EFTUD2 (116 kDa U5 small nuclear ribonucleoprotein component), Canis lupus

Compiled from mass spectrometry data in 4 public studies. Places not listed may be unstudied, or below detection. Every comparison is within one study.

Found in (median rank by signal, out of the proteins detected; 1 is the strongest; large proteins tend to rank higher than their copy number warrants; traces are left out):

SI-6 cells (Canis lupus familiaris with Influenza A virus); rank 380 of 1300 (1 study)
endothelial colony-forming cells; rank 930 of 7200 (1 study)
MDCK cells (Canis lupus familiaris with Influenza A virus); rank 410 of 1300 (1 study)
mammary tumor; rank 1000 of 2000 (1 study)

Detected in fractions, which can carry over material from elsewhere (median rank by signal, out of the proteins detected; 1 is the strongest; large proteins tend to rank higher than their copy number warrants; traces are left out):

dog uterine stromal cells, extracellular vesicles; rank 550 of 2200 (1 study)